Title: Anaphase-promoting complex subunit CDC23 (Tb927.1.3910) in Trypanosoma brucei

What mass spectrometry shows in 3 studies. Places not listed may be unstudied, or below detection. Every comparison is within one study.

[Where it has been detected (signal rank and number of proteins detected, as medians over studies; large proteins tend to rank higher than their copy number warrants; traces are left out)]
  bloodstream-form parasites (Trypanosoma brucei brucei with Mus musculus)	no. 2000 of 5300 (1 study)
  cultured cells	no. 1800 of 3500 (1 study)
  bloodstream form	no. 2200 of 3900 (1 study)